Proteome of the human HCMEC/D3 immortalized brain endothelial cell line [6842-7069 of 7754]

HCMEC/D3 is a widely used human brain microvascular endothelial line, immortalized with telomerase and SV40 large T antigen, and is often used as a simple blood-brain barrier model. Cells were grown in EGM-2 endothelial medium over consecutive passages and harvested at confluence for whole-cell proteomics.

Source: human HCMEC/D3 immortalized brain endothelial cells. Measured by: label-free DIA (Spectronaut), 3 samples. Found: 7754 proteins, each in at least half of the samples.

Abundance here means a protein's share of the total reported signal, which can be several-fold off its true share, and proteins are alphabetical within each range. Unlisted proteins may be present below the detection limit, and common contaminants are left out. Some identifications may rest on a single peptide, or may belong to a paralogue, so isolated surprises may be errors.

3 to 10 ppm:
{"gene": "ABLIM1", "protein_id": "O14639", "protein": "Actin-binding LIM protein 1"}
{"gene": "ADAMTS7", "protein_id": "Q9UKP4", "protein": "A disintegrin and metalloproteinase with thrombospondin motifs 7"}
{"gene": "AKT2", "protein_id": "P31751", "protein": "RAC-beta serine/threonine-protein kinase"}
{"gene": "ANGEL2", "protein_id": "Q5VTE6", "protein": "Protein angel homolog 2"}
{"gene": "ANKRD40", "protein_id": "Q6AI12", "protein": "Ankyrin repeat domain-containing protein 40"}
{"gene": "AP3M2", "protein_id": "P53677", "protein": "AP-3 complex subunit mu-2"}
{"gene": "APOBEC3F", "protein_id": "Q8IUX4", "protein": "DNA dC->dU-editing enzyme APOBEC-3F"}
{"gene": "ATAD5", "protein_id": "Q96QE3", "protein": "ATPase family AAA domain-containing protein 5"}
{"gene": "ATF6", "protein_id": "P18850", "protein": "Cyclic AMP-dependent transcription factor ATF-6 alpha"}
{"gene": "ATF6B", "protein_id": "Q99941", "protein": "Cyclic AMP-dependent transcription factor ATF-6 beta"}
{"gene": "B3GALT6", "protein_id": "Q96L58", "protein": "Beta-1,3-galactosyltransferase 6"}
{"gene": "BRPF1", "protein_id": "P55201", "protein": "Peregrin"}
{"gene": "C2CD2L", "protein_id": "O14523", "protein": "Phospholipid transfer protein C2CD2L"}
{"gene": "C7orf25", "protein_id": "Q9BPX7", "protein": "UPF0415 protein C7orf25"}
{"gene": "CARD10", "protein_id": "Q9BWT7", "protein": "Caspase recruitment domain-containing protein 10"}
{"gene": "CBR4", "protein_id": "Q8N4T8", "protein": "3-oxoacyl-[acyl-carrier-protein] reductase"}
{"gene": "CCDC14", "protein_id": "Q49A88", "protein": "Coiled-coil domain-containing protein 14"}
{"gene": "CCND3", "protein_id": "P30281", "protein": "G1/S-specific cyclin-D3"}
{"gene": "CEP128", "protein_id": "Q6ZU80", "protein": "Centrosomal protein of 128 kDa"}
{"gene": "CEP152", "protein_id": "O94986", "protein": "Centrosomal protein of 152 kDa"}
{"gene": "CERS6", "protein_id": "Q6ZMG9", "protein": "Ceramide synthase 6"}
{"gene": "CGN", "protein_id": "Q9P2M7", "protein": "Cingulin"}
{"gene": "CHST3", "protein_id": "Q7LGC8", "protein": "Carbohydrate sulfotransferase 3"}
{"gene": "CLMN", "protein_id": "Q96JQ2", "protein": "Calmin"}
{"gene": "CMBL", "protein_id": "Q96DG6", "protein": "Carboxymethylenebutenolidase homolog"}
{"gene": "CWF19L2", "protein_id": "Q2TBE0", "protein": "CWF19-like protein 2"}
{"gene": "CYBA", "protein_id": "P13498", "protein": "Cytochrome b-245 light chain"}
{"gene": "DDHD2", "protein_id": "O94830", "protein": "Triacylglycerol hydrolase DDHD2"}
{"gene": "DDX60L", "protein_id": "Q5H9U9", "protein": "Probable ATP-dependent RNA helicase DDX60-like"}
{"gene": "DHX34", "protein_id": "Q14147", "protein": "Probable ATP-dependent RNA helicase DHX34"}
{"gene": "DPY19L3", "protein_id": "Q6ZPD9", "protein": "Protein C-mannosyl-transferase DPY19L3"}
{"gene": "ELF2", "protein_id": "Q15723", "protein": "ETS-related transcription factor Elf-2"}
{"gene": "ELK3", "protein_id": "P41970", "protein": "ETS domain-containing protein Elk-3"}
{"gene": "EMSY", "protein_id": "Q7Z589", "protein": "BRCA2-interacting transcriptional repressor EMSY"}
{"gene": "ENC1", "protein_id": "O14682", "protein": "Ectoderm-neural cortex protein 1"}
{"gene": "EPDR1", "protein_id": "Q9UM22", "protein": "Mammalian ependymin-related protein 1"}
{"gene": "F13A1", "protein_id": "P00488", "protein": "Coagulation factor XIII A chain"}
{"gene": "F2R", "protein_id": "P25116", "protein": "Proteinase-activated receptor 1"}
{"gene": "FAM8A1", "protein_id": "Q9UBU6", "protein": "Protein FAM8A1"}
{"gene": "FANCA", "protein_id": "O15360", "protein": "Fanconi anemia group A protein"}
{"gene": "FANCG", "protein_id": "O15287", "protein": "Fanconi anemia group G protein"}
{"gene": "FER1L6", "protein_id": "Q2WGJ9", "protein": "Fer-1-like protein 6"}
{"gene": "FLT4", "protein_id": "P35916", "protein": "Vascular endothelial growth factor receptor 3"}
{"gene": "FURIN", "protein_id": "P09958", "protein": "Furin"}
{"gene": "GALNS", "protein_id": "P34059", "protein": "N-acetylgalactosamine-6-sulfatase"}
{"gene": "GDAP1", "protein_id": "Q8TB36", "protein": "Ganglioside-induced differentiation-associated protein 1"}
{"gene": "GIMAP5", "protein_id": "Q96F15", "protein": "GTPase IMAP family member 5"}
{"gene": "GK", "protein_id": "P32189", "protein": "Glycerol kinase"}
{"gene": "GSTCD", "protein_id": "Q8NEC7", "protein": "Glutathione S-transferase C-terminal domain-containing protein"}
{"gene": "HGSNAT", "protein_id": "Q68CP4", "protein": "Heparan-alpha-glucosaminide N-acetyltransferase"}
{"gene": "HSPA12B", "protein_id": "Q96MM6", "protein": "Heat shock 70 kDa protein 12B"}
{"gene": "IDI2", "protein_id": "Q9BXS1", "protein": "Isopentenyl-diphosphate delta-isomerase 2"}
{"gene": "IFT46", "protein_id": "Q9NQC8", "protein": "Intraflagellar transport protein 46 homolog"}
{"gene": "IRF7", "protein_id": "Q92985", "protein": "Interferon regulatory factor 7"}
{"gene": "ITFG2", "protein_id": "Q969R8", "protein": "KICSTOR complex protein ITFG2"}
{"gene": "ITGA10", "protein_id": "O75578", "protein": "Integrin alpha-10"}
{"gene": "ITPKC", "protein_id": "Q96DU7", "protein": "Inositol-trisphosphate 3-kinase C"}
{"gene": "KANK3", "protein_id": "Q6NY19", "protein": "KN motif and ankyrin repeat domain-containing protein 3"}
{"gene": "KBTBD2", "protein_id": "Q8IY47", "protein": "Kelch repeat and BTB domain-containing protein 2"}
{"gene": "KCTD15", "protein_id": "Q96SI1", "protein": "BTB/POZ domain-containing protein KCTD15"}
{"gene": "KCTD3", "protein_id": "Q9Y597", "protein": "BTB/POZ domain-containing protein KCTD3"}
{"gene": "KDELR1", "protein_id": "P24390", "protein": "ER lumen protein-retaining receptor 1"}
{"gene": "KHNYN", "protein_id": "O15037", "protein": "Protein KHNYN"}
{"gene": "KIAA1549L", "protein_id": "Q6ZVL6", "protein": "UPF0606 protein KIAA1549L"}
{"gene": "KIF21A", "protein_id": "Q7Z4S6", "protein": "Kinesin-like protein KIF21A"}
{"gene": "LATS1", "protein_id": "O95835", "protein": "Serine/threonine-protein kinase LATS1"}
{"gene": "LIMS2", "protein_id": "Q7Z4I7", "protein": "LIM and senescent cell antigen-like-containing domain protein 2"}
{"gene": "LMF1", "protein_id": "Q96S06", "protein": "Lipase maturation factor 1"}
{"gene": "LONP2", "protein_id": "Q86WA8", "protein": "Lon protease homolog 2, peroxisomal"}
{"gene": "LYRM2", "protein_id": "Q9NU23", "protein": "LYR motif-containing protein 2"}
{"gene": "MAP2K6", "protein_id": "P52564", "protein": "Dual specificity mitogen-activated protein kinase kinase 6"}
{"gene": "MARCHF6", "protein_id": "O60337", "protein": "E3 ubiquitin-protein ligase MARCHF6"}
{"gene": "MARCHF7", "protein_id": "Q9H992", "protein": "E3 ubiquitin-protein ligase MARCHF7"}
{"gene": "MARF1", "protein_id": "Q9Y4F3", "protein": "Meiosis regulator and mRNA stability factor 1"}
{"gene": "MCRIP2", "protein_id": "Q9BUT9", "protein": "MAPK regulated corepressor interacting protein 2"}
{"gene": "MEIS1", "protein_id": "O00470", "protein": "Homeobox protein Meis1"}
{"gene": "MEST", "protein_id": "Q5EB52", "protein": "Mesoderm-specific transcript homolog protein"}
{"gene": "MPC2", "protein_id": "O95563", "protein": "Mitochondrial pyruvate carrier 2"}
{"gene": "MTF2", "protein_id": "Q9Y483", "protein": "Metal-response element-binding transcription factor 2"}
{"gene": "MTHFR", "protein_id": "P42898", "protein": "Methylenetetrahydrofolate reductase (NADPH)"}
{"gene": "MTSS1", "protein_id": "O43312", "protein": "Protein MTSS 1"}
{"gene": "MYRIP", "protein_id": "Q8NFW9", "protein": "Rab effector MyRIP"}
{"gene": "NCBP2AS2", "protein_id": "Q69YL0", "protein": "Protein NCBP2AS2"}
{"gene": "NCR3LG1", "protein_id": "Q68D85", "protein": "Natural cytotoxicity triggering receptor 3 ligand 1"}
{"gene": "NDST1", "protein_id": "P52848", "protein": "Bifunctional heparan sulfate N-deacetylase/N-sulfotransferase 1"}
{"gene": "NFIA", "protein_id": "Q12857", "protein": "Nuclear factor 1 A-type"}
{"gene": "NHSL2", "protein_id": "Q5HYW2", "protein": "NHS-like protein 2"}
{"gene": "NLRP1", "protein_id": "Q9C000", "protein": "NACHT, LRR and PYD domains-containing protein 1"}
{"gene": "NLRX1", "protein_id": "Q86UT6", "protein": "NLR family member X1"}
{"gene": "NOS3", "protein_id": "P29474", "protein": "Nitric oxide synthase 3"}
{"gene": "NOTCH1", "protein_id": "P46531", "protein": "Neurogenic locus notch homolog protein 1"}
{"gene": "NPAT", "protein_id": "Q14207", "protein": "Protein NPAT"}
{"gene": "NPHP3", "protein_id": "Q7Z494", "protein": "Nephrocystin-3"}
{"gene": "NR2C1", "protein_id": "P13056", "protein": "Nuclear receptor subfamily 2 group C member 1"}
{"gene": "NUDT18", "protein_id": "Q6ZVK8", "protein": "8-oxo-dGDP phosphatase NUDT18"}
{"gene": "OSBPL2", "protein_id": "Q9H1P3", "protein": "Oxysterol-binding protein-related protein 2"}
{"gene": "OSMR", "protein_id": "Q99650", "protein": "Oncostatin-M-specific receptor subunit beta"}
{"gene": "OTULINL", "protein_id": "Q9NUU6", "protein": "Inactive ubiquitin thioesterase OTULINL"}
{"gene": "PAM", "protein_id": "P19021", "protein": "Peptidyl-glycine alpha-amidating monooxygenase"}
{"gene": "PCTP", "protein_id": "Q9UKL6", "protein": "Phosphatidylcholine transfer protein"}
{"gene": "PDSS2", "protein_id": "Q86YH6", "protein": "All trans-polyprenyl-diphosphate synthase PDSS2"}
{"gene": "PGAP2", "protein_id": "Q9UHJ9", "protein": "Acyltransferase PGAP2"}
{"gene": "PHKA2", "protein_id": "P46019", "protein": "Phosphorylase b kinase regulatory subunit alpha, liver isoform"}
{"gene": "PHYKPL", "protein_id": "Q8IUZ5", "protein": "5-phosphohydroxy-L-lysine phospho-lyase"}
{"gene": "PIK3R3", "protein_id": "Q92569", "protein": "Phosphatidylinositol 3-kinase regulatory subunit gamma"}
{"gene": "PKMYT1", "protein_id": "Q99640", "protein": "Membrane-associated tyrosine- and threonine-specific cdc2-inhibitory kinase"}
{"gene": "PLB1", "protein_id": "Q6P1J6", "protein": "Phospholipase B1, membrane-associated"}
{"gene": "PLEK2", "protein_id": "Q9NYT0", "protein": "Pleckstrin-2"}
{"gene": "PLEKHG1", "protein_id": "Q9ULL1", "protein": "Pleckstrin homology domain-containing family G member 1"}
{"gene": "PLXNA1", "protein_id": "Q9UIW2", "protein": "Plexin-A1"}
{"gene": "POLR1H", "protein_id": "Q9P1U0", "protein": "DNA-directed RNA polymerase I subunit RPA12"}
{"gene": "PRAG1", "protein_id": "Q86YV5", "protein": "Inactive tyrosine-protein kinase PRAG1"}
{"gene": "PSTPIP2", "protein_id": "Q9H939", "protein": "Proline-serine-threonine phosphatase-interacting protein 2"}
{"gene": "RALGAPA2", "protein_id": "Q2PPJ7", "protein": "Ral GTPase-activating protein subunit alpha-2"}
{"gene": "RBPMS2", "protein_id": "Q6ZRY4", "protein": "RNA-binding protein with multiple splicing 2"}
{"gene": "RECQL5", "protein_id": "O94762", "protein": "ATP-dependent DNA helicase Q5"}
{"gene": "RENBP", "protein_id": "P51606", "protein": "N-acylglucosamine 2-epimerase"}
{"gene": "REPIN1", "protein_id": "Q9BWE0", "protein": "DNA-binding protein REPIN1"}
{"gene": "RFXAP", "protein_id": "O00287", "protein": "Regulatory factor X-associated protein"}
{"gene": "RIT1", "protein_id": "Q92963", "protein": "GTP-binding protein Rit1"}
{"gene": "RLF", "protein_id": "Q13129", "protein": "Zinc finger protein Rlf"}
{"gene": "RNF10", "protein_id": "Q8N5U6", "protein": "E3 ubiquitin-protein ligase RNF10"}
{"gene": "SC5D", "protein_id": "O75845", "protein": "Lathosterol oxidase"}
{"gene": "SCYL3", "protein_id": "Q8IZE3", "protein": "Protein-associating with the carboxyl-terminal domain of ezrin"}
{"gene": "SEMA3C", "protein_id": "Q99985", "protein": "Semaphorin-3C"}
{"gene": "SFR1", "protein_id": "Q86XK3", "protein": "Swi5-dependent recombination DNA repair protein 1 homolog"}
{"gene": "SFXN2", "protein_id": "Q96NB2", "protein": "Sideroflexin-2"}
{"gene": "SH2B3", "protein_id": "Q9UQQ2", "protein": "SH2B adapter protein 3"}
{"gene": "SH3BP5L", "protein_id": "Q7L8J4", "protein": "SH3 domain-binding protein 5-like"}
{"gene": "SHARPIN", "protein_id": "Q9H0F6", "protein": "Sharpin"}
{"gene": "SIKE1", "protein_id": "Q9BRV8", "protein": "Suppressor of IKBKE 1"}
{"gene": "SLC35A1", "protein_id": "P78382", "protein": "CMP-sialic acid transporter"}
{"gene": "SLC35D2", "protein_id": "Q76EJ3", "protein": "Nucleotide sugar transporter SLC35D2"}
{"gene": "SLC35F5", "protein_id": "Q8WV83", "protein": "Solute carrier family 35 member F5"}
{"gene": "SLC43A2", "protein_id": "Q8N370", "protein": "Large neutral amino acids transporter small subunit 4"}
{"gene": "SMAD5", "protein_id": "Q99717", "protein": "Mothers against decapentaplegic homolog 5"}
{"gene": "SMIM11", "protein_id": "P58511", "protein": "Small integral membrane protein 11"}
{"gene": "SNAPC1", "protein_id": "Q16533", "protein": "snRNA-activating protein complex subunit 1"}
{"gene": "SNRNP35", "protein_id": "Q16560", "protein": "U11/U12 small nuclear ribonucleoprotein 35 kDa protein"}
{"gene": "SPHK2", "protein_id": "Q9NRA0", "protein": "Sphingosine kinase 2"}
{"gene": "ST3GAL1", "protein_id": "Q11201", "protein": "CMP-N-acetylneuraminate-beta-galactosamide-alpha-2,3-sialyltransferase 1"}
{"gene": "STK17B", "protein_id": "O94768", "protein": "Serine/threonine-protein kinase 17B"}
{"gene": "SULF2", "protein_id": "Q8IWU5", "protein": "Extracellular sulfatase Sulf-2"}
{"gene": "SYN3", "protein_id": "O14994", "protein": "Synapsin-3"}
{"gene": "TARBP1", "protein_id": "Q13395", "protein": "tRNA (guanosine(18)-2'-O)-methyltransferase TARBP1"}
{"gene": "TCF4", "protein_id": "P15884", "protein": "Transcription factor 4"}
{"gene": "TENM3", "protein_id": "Q9P273", "protein": "Teneurin-3"}
{"gene": "TEX30", "protein_id": "Q5JUR7", "protein": "Testis-expressed protein 30"}
{"gene": "TMEM208", "protein_id": "Q9BTX3", "protein": "Transmembrane protein 208"}
{"gene": "TMEM9", "protein_id": "Q9P0T7", "protein": "Proton-transporting V-type ATPase complex assembly regulator TMEM9"}
{"gene": "TOX", "protein_id": "O94900", "protein": "Thymocyte selection-associated high mobility group box protein TOX"}
{"gene": "TRAF3", "protein_id": "Q13114", "protein": "TNF receptor-associated factor 3"}
{"gene": "TTC13", "protein_id": "Q8NBP0", "protein": "Tetratricopeptide repeat protein 13"}
{"gene": "TTC17", "protein_id": "Q96AE7", "protein": "Tetratricopeptide repeat protein 17"}
{"gene": "TTC38", "protein_id": "Q5R3I4", "protein": "Tetratricopeptide repeat protein 38"}
{"gene": "TTF1", "protein_id": "Q15361", "protein": "Transcription termination factor 1"}
{"gene": "TUFT1", "protein_id": "Q9NNX1", "protein": "Tuftelin"}
{"gene": "TUT4", "protein_id": "Q5TAX3", "protein": "Terminal uridylyltransferase 4"}
{"gene": "TYK2", "protein_id": "P29597", "protein": "Non-receptor tyrosine-protein kinase TYK2"}
{"gene": "USP12", "protein_id": "O75317", "protein": "Ubiquitin carboxyl-terminal hydrolase 12"}
{"gene": "VPS13D", "protein_id": "Q5THJ4", "protein": "Intermembrane lipid transfer protein VPS13D"}
{"gene": "WDR91", "protein_id": "A4D1P6", "protein": "WD repeat-containing protein 91"}
{"gene": "YOD1", "protein_id": "Q5VVQ6", "protein": "Ubiquitin thioesterase OTU1"}
{"gene": "ZBTB11", "protein_id": "O95625", "protein": "Zinc finger and BTB domain-containing protein 11"}
{"gene": "ZKSCAN1", "protein_id": "P17029", "protein": "Zinc finger protein with KRAB and SCAN domains 1"}
{"gene": "ZNF668", "protein_id": "Q96K58", "protein": "Zinc finger protein 668"}

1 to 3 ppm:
{"symbol": "ACOT11", "protein_id": "Q8WXI4", "protein": "Acyl-coenzyme A thioesterase 11"}
{"symbol": "AMOTL1", "protein_id": "Q8IY63", "protein": "Angiomotin-like protein 1"}
{"symbol": "ANKRD39", "protein_id": "Q53RE8", "protein": "Ankyrin repeat domain-containing protein 39"}
{"symbol": "ARRB1", "protein_id": "P49407", "protein": "Beta-arrestin-1"}
{"symbol": "ATXN7", "protein_id": "O15265", "protein": "Ataxin-7"}
{"symbol": "BEX4", "protein_id": "Q9NWD9", "protein": "Protein BEX4"}
{"symbol": "BRD1", "protein_id": "O95696", "protein": "Bromodomain-containing protein 1"}
{"symbol": "C2CD3", "protein_id": "Q4AC94", "protein": "C2 domain-containing protein 3"}
{"symbol": "CARNMT1", "protein_id": "Q8N4J0", "protein": "Carnosine N-methyltransferase"}
{"symbol": "CASC3", "protein_id": "O15234", "protein": "Protein CASC3"}
{"symbol": "CCP110", "protein_id": "O43303", "protein": "Centriolar coiled-coil protein of 110 kDa"}
{"symbol": "CDKN1B", "protein_id": "P46527", "protein": "Cyclin-dependent kinase inhibitor 1B"}
{"symbol": "CENPA", "protein_id": "P49450", "protein": "Histone H3-like centromeric protein A"}
{"symbol": "CEP135", "protein_id": "Q66GS9", "protein": "Centrosomal protein of 135 kDa"}
{"symbol": "CHTF8", "protein_id": "P0CG13", "protein": "Chromosome transmission fidelity protein 8 homolog"}
{"symbol": "CLCN6", "protein_id": "P51797", "protein": "H(+)/Cl(-) exchange transporter 6"}
{"symbol": "CLK2", "protein_id": "P49760", "protein": "Dual specificity protein kinase CLK2"}
{"symbol": "COL5A2", "protein_id": "P05997", "protein": "Collagen alpha-2(V) chain"}
{"symbol": "CUL7", "protein_id": "Q14999", "protein": "Cullin-7"}
{"symbol": "CXCR4", "protein_id": "P61073", "protein": "C-X-C chemokine receptor type 4"}
{"symbol": "CYB5R2", "protein_id": "Q6BCY4", "protein": "NADH-cytochrome b5 reductase 2"}
{"symbol": "DCLK2", "protein_id": "Q8N568", "protein": "Serine/threonine-protein kinase DCLK2"}
{"symbol": "DOK3", "protein_id": "Q7L591", "protein": "Docking protein 3"}
{"symbol": "ELMO1", "protein_id": "Q92556", "protein": "Engulfment and cell motility protein 1"}
{"symbol": "FAM193A", "protein_id": "P78312", "protein": "Protein FAM193A"}
{"symbol": "FEM1B", "protein_id": "Q9UK73", "protein": "Protein fem-1 homolog B"}
{"symbol": "HCFC2", "protein_id": "Q9Y5Z7", "protein": "Host cell factor 2"}
{"symbol": "KCTD21", "protein_id": "Q4G0X4", "protein": "BTB/POZ domain-containing protein KCTD21"}
{"symbol": "KSR1", "protein_id": "Q8IVT5", "protein": "Kinase suppressor of Ras 1"}
{"symbol": "LHFPL6", "protein_id": "Q9Y693", "protein": "LHFPL tetraspan subfamily member 6 protein"}
{"symbol": "LIMD2", "protein_id": "Q9BT23", "protein": "LIM domain-containing protein 2"}
{"symbol": "LZTR1", "protein_id": "Q8N653", "protein": "Leucine-zipper-like transcriptional regulator 1"}
{"symbol": "MACROH2A2", "protein_id": "Q9P0M6", "protein": "Core histone macro-H2A.2"}
{"symbol": "MBD4", "protein_id": "O95243", "protein": "Methyl-CpG-binding domain protein 4"}
{"symbol": "MRC2", "protein_id": "Q9UBG0", "protein": "C-type mannose receptor 2"}
{"symbol": "NCKAP5L", "protein_id": "Q9HCH0", "protein": "Nck-associated protein 5-like"}
{"symbol": "NINJ1", "protein_id": "Q92982", "protein": "Ninjurin-1"}
{"symbol": "NME4", "protein_id": "O00746", "protein": "Nucleoside diphosphate kinase, mitochondrial"}
{"symbol": "NOTCH4", "protein_id": "Q99466", "protein": "Neurogenic locus notch homolog protein 4"}
{"symbol": "ORC1", "protein_id": "Q13415", "protein": "Origin recognition complex subunit 1"}
{"symbol": "PDLIM3", "protein_id": "Q53GG5", "protein": "PDZ and LIM domain protein 3"}
{"symbol": "PLEKHA7", "protein_id": "Q6IQ23", "protein": "Pleckstrin homology domain-containing family A member 7"}
{"symbol": "PLEKHG4", "protein_id": "Q58EX7", "protein": "Puratrophin-1"}
{"symbol": "PPP1R11", "protein_id": "O60927", "protein": "E3 ubiquitin-protein ligase PPP1R11"}
{"symbol": "PTS", "protein_id": "Q03393", "protein": "6-pyruvoyl tetrahydrobiopterin synthase"}
{"symbol": "PWWP2A", "protein_id": "Q96N64", "protein": "PWWP domain-containing protein 2A"}
{"symbol": "REM1", "protein_id": "O75628", "protein": "GTP-binding protein REM 1"}
{"symbol": "SASS6", "protein_id": "Q6UVJ0", "protein": "Spindle assembly abnormal protein 6 homolog"}
{"symbol": "SHE", "protein_id": "Q5VZ18", "protein": "SH2 domain-containing adapter protein E"}
{"symbol": "SLC41A3", "protein_id": "Q96GZ6", "protein": "Solute carrier family 41 member 3"}
{"symbol": "SPATA20", "protein_id": "Q8TB22", "protein": "Spermatogenesis-associated protein 20"}
{"symbol": "SSH2", "protein_id": "Q76I76", "protein": "Protein phosphatase Slingshot homolog 2"}
{"symbol": "STIL", "protein_id": "Q15468", "protein": "SCL-interrupting locus protein"}
{"symbol": "TBC1D20", "protein_id": "Q96BZ9", "protein": "TBC1 domain family member 20"}
{"symbol": "TBC1D22B", "protein_id": "Q9NU19", "protein": "TBC1 domain family member 22B"}
{"symbol": "TMEM184B", "protein_id": "Q9Y519", "protein": "Transmembrane protein 184B"}
{"symbol": "TMLHE", "protein_id": "Q9NVH6", "protein": "Trimethyllysine dioxygenase, mitochondrial"}
{"symbol": "TNFAIP2", "protein_id": "Q03169", "protein": "Tumor necrosis factor alpha-induced protein 2"}
{"symbol": "TRIM24", "protein_id": "O15164", "protein": "Transcription intermediary factor 1-alpha"}
{"symbol": "ULK3", "protein_id": "Q6PHR2", "protein": "Serine/threonine-protein kinase ULK3"}
{"symbol": "ZMYM1", "protein_id": "Q5SVZ6", "protein": "Zinc finger MYM-type protein 1"}
{"symbol": "ZNF316", "protein_id": "A6NFI3", "protein": "Zinc finger protein 316"}